Ppp6r3 (Protein phosphatase 6, regulatory subunit 3) in Rattus norvegicus [D3ZBT9]

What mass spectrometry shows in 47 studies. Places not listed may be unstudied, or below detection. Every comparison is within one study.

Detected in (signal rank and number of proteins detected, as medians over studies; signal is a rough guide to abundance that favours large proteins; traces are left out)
- astrocytes; no. 770 of 3700 (1 study)
- primitive heart tube; no. 1200 of 7100 (1 study)
- heart primordium; no. 1200 of 7200 (1 study)
- RCS cells; no. 1000 of 3400 (1 study)
- thymus; no. 1100 of 3800 (1 study)
- oligodendrocyte precursor cells; no. 1100 of 3400 (1 study)
- INS-1E cells; no. 1600 of 6300 (2 studies, 1300 to 1900)
- right atrium; no. 1600 of 5700 (1 study)
- neurointermediate lobe of pituitary; no. 1800 of 7400 (2 studies, 1300 to 2400)
- cardiomyocytes; no. 1400 of 4000 (3 studies, 990 to 1800)
- lung; no. 2000 of 7600 (2 studies, 1700 to 2200)
- left atrium; no. 1700 of 5600 (1 study)
- cultured neuronal cells; no. 1800 of 6300 (1 study)
- cortical neurons; no. 1600 of 4700 (1 study)
- left ventricle; no. 1800 of 5400 (1 study)
- INS-1 cells; no. 1800 of 5000 (1 study)
- right ventricle; no. 1900 of 5300 (1 study)
- heart; no. 2100 of 6400 (3 studies, 1300 to 3100)
- hippocampus; no. 2200 of 6800 (4 studies, 1600 to 3000)
- spinal cord; no. 2300 of 6700 (2 studies, 2200 to 2500)
- liver; no. 1800 of 3900 (6 studies, 470 to 2200)
- cardiac fibroblasts; no. 1600 of 2800 (1 study)
- PC12 cells; no. 1800 of 3700 (2 studies, 1800 to 1900)
- kidney; no. 2400 of 6200 (2 studies, 2200 to 2600)
- heart left ventricle; no. 1900 of 3900 (1 study)
- testis; no. 2100 of 4400 (2 studies, 2000 to 2200)
- medial amygdala; no. 2200 of 4500 (1 study)
- cerebral cortex; no. 2100 of 3900 (1 study)
- submandibular gland; no. 2300 of 4700 (1 study)
- NR8383 cells; no. 2700 of 6000 (1 study)
- brain; no. 2200 of 3900 (1 study)
- medial prefrontal cortex; no. 2400 of 4500 (1 study)
- cerebellum molecular layer; no. 2800 of 5100 (1 study)
- skeletal muscle; no. 2300 of 3400 (1 study)
- frontal cortex; no. 3300 of 6700 (1 study)
- kidney tubules; no. 3100 of 5900 (1 study)
- cerebellar white matter; no. 3000 of 4900 (1 study)
- glomerulus; no. 3500 of 6200 (1 study)
- R28 cells; no. 2900 of 4200 (1 study)
- bone marrow mesenchymal stromal cells; no. 4600 of 7300 (1 study)

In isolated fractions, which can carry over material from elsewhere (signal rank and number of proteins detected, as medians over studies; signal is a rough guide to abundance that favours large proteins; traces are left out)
- INS-1E cells, cytoplasm; no. 930 of 6800 (1 study)

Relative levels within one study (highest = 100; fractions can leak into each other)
- fractions of INS-1E cells: cytoplasm 100, whole 33, nucleus 5, membranes 3

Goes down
- angiotumoroid (tumor cells plus microvascular fragments) vs tumor cell spheroid [angiotumoroids of primary rat breast tumor cells co-cultured with adipose-derived microvascular fragments in low-attachment culture vs spheroids of primary rat breast tumor cells grown in low-attachment culture]: 1.5-fold (n=4)

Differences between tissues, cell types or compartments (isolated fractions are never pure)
- cardiac fibroblasts vs cardiomyocytes [Rattus norvegicus]: 2.4-fold lower (n=3)
- cytoplasm vs total lysate [Rattus norvegicus INS-1E cells]: 2.3-fold higher (n=3)
- membrane fraction vs total lysate [Rattus norvegicus INS-1E cells]: 14-fold lower (n=3)
- nucleus vs total lysate [Rattus norvegicus INS-1E cells]: 7.4-fold lower (n=3)